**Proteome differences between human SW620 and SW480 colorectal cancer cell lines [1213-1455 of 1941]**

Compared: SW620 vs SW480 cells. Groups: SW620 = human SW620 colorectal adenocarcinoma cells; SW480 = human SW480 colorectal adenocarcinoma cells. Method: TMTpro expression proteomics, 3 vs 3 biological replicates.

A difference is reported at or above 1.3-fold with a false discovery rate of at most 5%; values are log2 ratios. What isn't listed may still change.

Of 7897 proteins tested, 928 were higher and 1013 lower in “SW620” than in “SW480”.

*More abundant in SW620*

| Gene | Log2 ratio | Consistent replicates |
| --- | --- | --- |
| H2BC21 | +0.5 | 3/3 |
| MISP3 | +0.5 | 3/3 |
| CGN | +0.5 | 3/3 |
| PHYKPL | +0.5 | 3/3 |
| AKR1C1 | +0.5 | 3/3 |
| DAB2IP | +0.5 | 3/3 |
| SLC25A19 | +0.5 | 3/3 |
| MPP7 | +0.5 | 3/3 |
| NDUFA8 | +0.5 | 3/3 |
| NOA1 | +0.5 | 3/3 |
| KIZ | +0.5 | 3/3 |
| CPNE7 | +0.5 | 3/3 |
| WDR91 | +0.5 | 3/3 |
| AKR1A1 | +0.5 | 3/3 |
| PFN1 | +0.5 | 3/3 |
| ATP13A1 | +0.5 | 3/3 |
| L2HGDH | +0.5 | 3/3 |
| NOP10 | +0.5 | 3/3 |
| DNAJC3 | +0.5 | 3/3 |
| ZCCHC8 | +0.5 | 3/3 |
| STMN1 | +0.5 | 3/3 |
| TANK | +0.5 | 3/3 |
| WAPL | +0.5 | 3/3 |
| KDM6A | +0.5 | 3/3 |
| KATNB1 | +0.5 | 3/3 |
| SCAF11 | +0.5 | 3/3 |
| ZBTB7B | +0.5 | 3/3 |
| ESRP2 | +0.5 | 3/3 |
| ELP3 | +0.5 | 3/3 |
| TMX1 | +0.5 | 3/3 |
| FAM76B | +0.5 | 3/3 |
| GSTO1 | +0.5 | 3/3 |
| TOLLIP | +0.5 | 3/3 |
| COPS7B | +0.5 | 3/3 |
| DKC1 | +0.5 | 3/3 |
| DDX21 | +0.5 | 3/3 |
| PPP1R7 | +0.5 | 3/3 |
| INTS6 | +0.5 | 3/3 |
| ARF6 | +0.5 | 3/3 |
| IBTK | +0.5 | 3/3 |
| PAK1IP1 | +0.5 | 3/3 |
| S100A16 | +0.5 | 3/3 |
| MAIP1 | +0.5 | 3/3 |
| KATNA1 | +0.5 | 3/3 |
| GCSH | +0.5 | 3/3 |
| H2AX | +0.5 | 3/3 |
| SLC12A7 | +0.5 | 3/3 |
| ADK | +0.5 | 3/3 |
| BICC1 | +0.5 | 3/3 |
| D2HGDH | +0.5 | 3/3 |
| CFAP20 | +0.5 | 3/3 |
| VPS41 | +0.5 | 3/3 |
| INPP5D | +0.5 | 3/3 |
| SYK | +0.5 | 3/3 |
| ADAR | +0.5 | 3/3 |
| PARN | +0.5 | 3/3 |
| NT5C3A | +0.5 | 3/3 |
| NDUFAF2 | +0.5 | 3/3 |
| SH3D19 | +0.5 | 3/3 |
| DCUN1D3 | +0.5 | 3/3 |
| RAP2A | +0.5 | 3/3 |
| CBX8 | +0.5 | 3/3 |
| H3C15 | +0.5 | 3/3 |
| TSEN54 | +0.5 | 3/3 |
| C2CD5 | +0.5 | 3/3 |
| RASA1 | +0.5 | 3/3 |
| PRDX5 | +0.5 | 3/3 |
| NIPSNAP2 | +0.5 | 3/3 |
| SLC30A6 | +0.5 | 3/3 |
| ARHGEF7 | +0.5 | 3/3 |
| AP3M1 | +0.5 | 3/3 |
| RPTOR | +0.5 | 3/3 |
| TMEM161B | +0.5 | 3/3 |
| NOP56 | +0.5 | 3/3 |
| ZDHHC13 | +0.5 | 3/3 |
| GNB1L | +0.5 | 3/3 |
| MRM3 | +0.5 | 3/3 |
| DPH6 | +0.5 | 3/3 |
| GRPEL2 | +0.5 | 3/3 |
| KDM7A | +0.5 | 3/3 |
| CENATAC | +0.5 | 3/3 |
| NDUFS3 | +0.5 | 3/3 |
| TXNDC17 | +0.5 | 3/3 |
| CACTIN | +0.5 | 3/3 |
| PBLD | +0.5 | 3/3 |
| ABTB2 | +0.5 | 3/3 |
| VARS2 | +0.5 | 3/3 |
| FSCN1 | +0.5 | 3/3 |
| NDUFA1 | +0.5 | 3/3 |
| NIPSNAP1 | +0.5 | 3/3 |
| WDR70 | +0.5 | 3/3 |
| UNK | +0.5 | 3/3 |
| IQGAP1 | +0.5 | 3/3 |
| VARS1 | +0.5 | 3/3 |
| ITPR1 | +0.5 | 3/3 |
| USP3 | +0.5 | 3/3 |
| POLR3A | +0.5 | 3/3 |
| TARS2 | +0.5 | 3/3 |
| INPPL1 | +0.5 | 3/3 |
| ARAP1 | +0.5 | 3/3 |
| PTPRA | +0.5 | 3/3 |
| STRADA | +0.5 | 3/3 |
| GLYR1 | +0.5 | 3/3 |
| PLS1 | +0.5 | 3/3 |
| TOMM70 | +0.5 | 3/3 |
| ATF7 | +0.5 | 3/3 |
| LARP6 | +0.5 | 3/3 |
| TCEA1 | +0.5 | 3/3 |
| PRMT7 | +0.5 | 3/3 |
| RABL2B | +0.5 | 3/3 |
| MPG | +0.5 | 3/3 |
| NDUFAF5 | +0.5 | 3/3 |
| ABCD1 | +0.5 | 3/3 |
| MACROH2A2 | +0.5 | 3/3 |
| MTMR12 | +0.5 | 3/3 |
| GLOD4 | +0.5 | 3/3 |
| TPCN2 | +0.5 | 3/3 |
| HID1 | +0.5 | 3/3 |
| EEA1 | +0.5 | 3/3 |
| ECSIT | +0.5 | 3/3 |
| PDK1 | +0.5 | 3/3 |

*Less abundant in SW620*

| Symbol | Log2 ratio | Consistent replicates |
| --- | --- | --- |
| POLG | -0.5 | 3/3 |
| HSPA2 | -0.5 | 3/3 |
| SPTLC2 | -0.5 | 3/3 |
| CAMKMT | -0.5 | 3/3 |
| QSOX1 | -0.5 | 3/3 |
| ADH5 | -0.5 | 3/3 |
| UAP1 | -0.5 | 3/3 |
| TSPAN13 | -0.5 | 3/3 |
| CORO1A | -0.5 | 3/3 |
| CRPPA | -0.5 | 3/3 |
| SKA3 | -0.5 | 3/3 |
| WDR83 | -0.5 | 3/3 |
| TIMM50 | -0.5 | 3/3 |
| SERPINB2 | -0.5 | 3/3 |
| QPCTL | -0.5 | 3/3 |
| TUBB3 | -0.5 | 3/3 |
| DAG1 | -0.5 | 3/3 |
| NUSAP1 | -0.5 | 3/3 |
| MTCL2 | -0.5 | 3/3 |
| PRDM2 | -0.5 | 3/3 |
| TPRN | -0.5 | 3/3 |
| CES1 | -0.5 | 3/3 |
| TRAPPC2 | -0.5 | 3/3 |
| NOPCHAP1 | -0.5 | 3/3 |
| CHMP3 | -0.5 | 3/3 |
| CEBPZOS | -0.5 | 3/3 |
| GPATCH1 | -0.5 | 3/3 |
| BAZ1B | -0.5 | 3/3 |
| SQSTM1 | -0.5 | 3/3 |
| GZF1 | -0.5 | 3/3 |
| KIF14 | -0.5 | 3/3 |
| MANBAL | -0.5 | 3/3 |
| TJP1 | -0.5 | 3/3 |
| PTRHD1 | -0.5 | 3/3 |
| SCD | -0.5 | 3/3 |
| RPL26L1 | -0.5 | 3/3 |
| MACIR | -0.5 | 3/3 |
| SOWAHC | -0.5 | 3/3 |
| CLSPN | -0.5 | 3/3 |
| ENO1 | -0.5 | 3/3 |
| PKN1 | -0.5 | 3/3 |
| FXR1 | -0.5 | 3/3 |
| TMEM205 | -0.5 | 3/3 |
| PDP1 | -0.5 | 3/3 |
| SAE1 | -0.5 | 3/3 |
| PDLIM5 | -0.5 | 3/3 |
| TP53BP2 | -0.5 | 3/3 |
| PKIG | -0.5 | 3/3 |
| RAB33B | -0.5 | 3/3 |
| AP1S1 | -0.5 | 3/3 |
| THUMPD2 | -0.5 | 3/3 |
| UNC13D | -0.5 | 3/3 |
| BLVRA | -0.5 | 3/3 |
| CYP2W1 | -0.5 | 3/3 |
| TSPAN31 | -0.5 | 3/3 |
| MORF4L2 | -0.5 | 3/3 |
| LENG9 | -0.5 | 3/3 |
| SAMD9 | -0.5 | 3/3 |
| PODXL2 | -0.5 | 3/3 |
| GNAO1 | -0.5 | 3/3 |
| GDE1 | -0.5 | 3/3 |
| SP4 | -0.5 | 3/3 |
| SRGAP2 | -0.5 | 3/3 |
| MAB21L4 | -0.5 | 3/3 |
| PPP3R1 | -0.5 | 3/3 |
| NR2F2 | -0.5 | 3/3 |
| TSC22D2 | -0.5 | 3/3 |
| MAP7D3 | -0.5 | 3/3 |
| ZYX | -0.5 | 3/3 |
| DPEP1 | -0.5 | 3/3 |
| AMMECR1 | -0.5 | 3/3 |
| TOP2A | -0.5 | 3/3 |
| USP14 | -0.5 | 3/3 |
| SLC12A9 | -0.5 | 3/3 |
| SERPINH1 | -0.5 | 3/3 |
| CLTA | -0.5 | 3/3 |
| HINT1 | -0.5 | 3/3 |
| SAAL1 | -0.5 | 3/3 |
| NEO1 | -0.5 | 3/3 |
| DDX46 | -0.5 | 3/3 |
| NAP1L1 | -0.5 | 3/3 |
| GGCT | -0.5 | 3/3 |
| GAPDH | -0.5 | 3/3 |
| GLB1L2 | -0.5 | 3/3 |
| VRK1 | -0.5 | 3/3 |
| CCSAP | -0.5 | 3/3 |
| DDX24 | -0.5 | 3/3 |
| CAPRIN1 | -0.5 | 3/3 |
| GPSM2 | -0.5 | 3/3 |
| IVNS1ABP | -0.5 | 3/3 |
| YIF1B | -0.5 | 3/3 |
| CTNNAL1 | -0.5 | 3/3 |
| FSD1 | -0.5 | 3/3 |
| CTSA | -0.5 | 3/3 |
| C19orf47 | -0.5 | 3/3 |
| RRM1 | -0.5 | 3/3 |
| CCDC7 | -0.5 | 3/3 |
| NACC1 | -0.5 | 3/3 |
| YWHAG | -0.5 | 3/3 |
| MGAT5 | -0.5 | 3/3 |
| NPTN | -0.5 | 3/3 |
| CSRP1 | -0.5 | 3/3 |
| UGT8 | -0.5 | 3/3 |
| CENPF | -0.5 | 3/3 |
| AHCYL2 | -0.5 | 3/3 |
| BIRC5 | -0.5 | 3/3 |
| BCL2L1 | -0.5 | 3/3 |
| TRAPPC5 | -0.5 | 3/3 |
| NENF | -0.5 | 3/3 |
| CHEK1 | -0.5 | 3/3 |
| PRR14L | -0.5 | 3/3 |
| ANKRD12 | -0.5 | 3/3 |
| TMEM120A | -0.5 | 3/3 |
| MGST3 | -0.5 | 3/3 |
| PDLIM4 | -0.5 | 3/3 |
| HIGD1A | -0.5 | 3/3 |
| ZNF845 | -0.5 | 3/3 |
| FADS1 | -0.5 | 3/3 |
| FBXO44 | -0.5 | 3/3 |
| TNFAIP2 | -0.5 | 3/3 |
| TNFRSF1B | -0.5 | 3/3 |
| SARAF | -0.5 | 3/3 |